## Gpc6 – Glypican-6, Mus musculus

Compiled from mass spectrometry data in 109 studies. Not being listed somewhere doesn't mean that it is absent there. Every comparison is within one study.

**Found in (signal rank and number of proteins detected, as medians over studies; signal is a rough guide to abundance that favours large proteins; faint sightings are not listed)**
podocytes — #540 of 7400 (1 study)
aortic root — #350 of 2400 (1 study)
thoracic aorta — #870 of 7900 (1 study)
superior mesenteric artery — #560 of 2400 (1 study)
aorta — #840 of 3600 (5 studies, 680 to 1000)
MIN6 cells — #1400 of 8300 (1 study)
peripheral nerve — #820 of 2900 (1 study)
aortic arch — #680 of 1700 (1 study)
hippocampal neurons — #1600 of 7300 (2 studies, 1300 to 2000)
lymph node fibroblastic reticular cells — #1000 of 2800 (1 study)
sciatic nerve — #1700 of 5500 (6 studies, 740 to 2300)
fibroblasts — #2400 of 7900 (1 study)
cerebrospinal fluid — #1200 of 2100 (2 studies, 1100 to 1300)
primary neurons — #2900 of 9200 (1 study)
hypothalamus — #2600 of 6300 (3 studies, 1400 to 4100)
neocortex — #2400 of 5100 (1 study)
cardiac outflow tract — #2700 of 6200 (1 study)
somites — #3000 of 7500 (1 study)
circle of Willis — #2200 of 4000 (1 study)
anterior presomitic mesoderm — #3100 of 7500 (1 study)
tenocytes — #2900 of 6200 (1 study)
skin fibroblasts — #2700 of 5400 (1 study)
cortico-hippocampal neurons — #2300 of 3800 (1 study)
C2C12 myotubes — #2800 of 5300 (2 studies, 2200 to 3400)
kidney glomerulus — #3600 of 8800 (1 study)
calvarial osteoblasts — #2700 of 4800 (1 study)
cardiomyocytes — #3000 of 5500 (1 study)
dorsal root ganglion — #3600 of 7900 (3 studies, 2900 to 3900)
head — #3100 of 5800 (1 study)
cerebellum — #3500 of 6600 (5 studies, 1800 to 3600)
glomerulus — #3500 of 6300 (3 studies, 2000 to 5400)
cerebral cortex — #3700 of 7100 (4 studies, 2600 to 5000)
liver — #3600 of 5900 (4 studies, 3000 to 4500)
visceral adipose tissue — #4500 of 8700 (1 study)
subcutaneous white adipose tissue — #4000 of 6900 (2 studies, 2500 to 5500)
pericytes — #3400 of 5000 (1 study)
embryonic fibroblasts — #4300 of 7200 (8 studies, middle half 3200 to 5200)
posterior presomitic mesoderm — #4300 of 7400 (1 study)
hippocampus — #4300 of 7300 (5 studies, 3400 to 5100)
brain — #4000 of 6100 (11 studies, middle half 3500 to 5100)
subcutaneous adipose tissue — #4900 of 8700 (1 study)
neural progenitor cells — #4100 of 6300 (1 study)
retina — #4600 of 7700 (1 study)
skeletal muscle — #4600 of 7500 (2 studies, 3300 to 6000)
spinal cord stem cell cultures — #4900 of 7700 (1 study)
cortical neurons — #4800 of 6900 (3 studies, 3200 to 4800)
striatum — #5300 of 8300 (2 studies, 5000 to 5700)
lung — #5400 of 8500 (2 studies, 4700 to 6100)
embryo head — #5200 of 7400 (1 study)
thalamus — #6100 of 8800 (1 study)
colon — #6300 of 9400 (2 studies, 6000 to 6600)

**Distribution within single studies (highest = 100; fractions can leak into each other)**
cerebellum 100, cerebral cortex 75, hippocampus 43
sciatic nerve 100, dorsal root ganglion 29, dorsal spinal cord 11
fractions of neural stem cells: nucleus 100, cytosol 38, whole 32
somites 100, anterior presomitic mesoderm 96, posterior presomitic mesoderm 47
cerebellum 100, frontal cortex 39, striatum 30, hippocampus 29, down to olfactory bulb 23

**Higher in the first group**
Zbed6 knockout vs wild type [C2C12 mouse myoblast cells]: 2.2×
pexidartinib (PLX3397) microglia depletion vs untreated control [cerebrospinal fluid of 3-month-old C57BL/6J mice]: 1.7× (n=9)
CYLD-deficient vs wild-type, day 3 of reprogramming [mouse embryonic fibroblasts and early iPSC colonies during reprogramming with Yamanaka factors]: 2.1× (n=3)
CYLD-deficient vs wild-type, day 4 of reprogramming [mouse embryonic fibroblasts and early iPSC colonies during reprogramming with Yamanaka factors]: 1.5× (n=3)
8 weeks high-fat diet vs 8 weeks regular chow [epididymal visceral white adipose tissue of mice]: 4.6× (n=5)
96 h vs 0 h [mouse embryonic stem cell-derived gastruloids]: quantified only in 96 h (n=3)
120 h vs 0 h [mouse embryonic stem cell-derived gastruloids]: quantified only in 120 h (n=3)
liver-specific Uox knockout vs control [kidney of mice with hepatocyte-specific Uox deletion and control mice]: 2.4× (n=6)
postnatal day 30 vs postnatal day 1, wild type [whole lenses of postnatal day 30 C57BL/6J mice vs whole lenses of postnatal day 1 C57BL/6J mice]: 1.8× (n=3)
CCl4 vs olive oil control [liver of male C57BL/6 mice]: 1.3× (n=3)
fast food-mimicking diet vs low-fat diet, both at 22 °C for 24 weeks [liver of adult male mice]: 2.8× (n=6)
high-fat diet vs normal chow diet [liver of mice]: 1.9× (n=8)
high-fat diet, L-NAME and chronic hypoxia vs standard chow diet [right ventricle of adult mice]: 1.9× (n=4)
chronic hypoxia vs standard chow diet (normoxia) [right ventricle of adult mice]: 1.7× (n=4)
14-week-old vs 4-week-old females [sciatic nerve of C57BL/6J mice]: 1.7× (n=3)

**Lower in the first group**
50 uM H2O2 for 12 h vs untreated [mouse 661W photoreceptor-derived cells]: 1.7× (n=3)
smooth muscle Srf knockout vs Cre-negative control [whole aorta of Srf-floxed mice treated with tamoxifen]: 1.7× (n=6)
4 weeks vs 1 week of age [kidney of C57BL/6J mice]: 5.5× (n=10)
4 weeks vs 1 week of age [liver of C57BL/6J mice]: 2.6× (n=10)
E15.5 vs E14 [neocortex lysate of CD-1 mice]: 2.7× (n=3)
4 weeks vs 1 week of age [spleen of C57BL/6J mice]: 1.7× (n=10)
smooth muscle-specific LRP1 knockout vs wild type [superior mesenteric artery of 14-week-old mice]: 3.5× (n=4)

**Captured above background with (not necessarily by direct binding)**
photosensitizer compound 2 vs control compound [cerebellum homogenates of 5-week-old mice]: 6.4× (n=3)
light irradiation (100 mA) vs no light [biotin-labeled proteins enriched from mouse cerebellum after in vivo photo-proximity labeling with GRID2 nanobody Nb381-DBF and labeling reagent 3 (Hyd-PEG4-dBt)]: 2.3× (n=2)
anti-IgLON5 antibody-induced IgLON5 cluster proximity labeling vs control IgG labeling [primary hippocampal neurons from wild-type neonatal mice cultured to DIV12, biotinylated by antibody-guided proximity labeling]: 11× (n=4)
anti-α1 IP vs anti-Gria2/3 control IP [immunoprecipitates from mouse hippocampus extract]: quantified only in Hc α1 IP (n=4)
BirA*-PDLIM5 proximity labelling vs BirA* control [streptavidin pull-downs of biotinylated proteins from mouse im-PSC-C2 pancreatic fibroblasts]: 2.3× (n=3)

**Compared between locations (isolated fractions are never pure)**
brain capillary fraction vs whole brain lysate [Mus musculus]: 2.1× higher (n=4)
cerebellum vs frontal cortex [Mus musculus]: 2.2× higher (n=8)
dorsal spinal cord vs dorsal root ganglia [Mus musculus]: 2.6× lower (n=6)
nucleus vs whole cell input [mouse neural stem cells]: 2.9× higher (n=4)
nucleus vs cytosol [mouse neural stem cells]: 2.5× higher (n=4)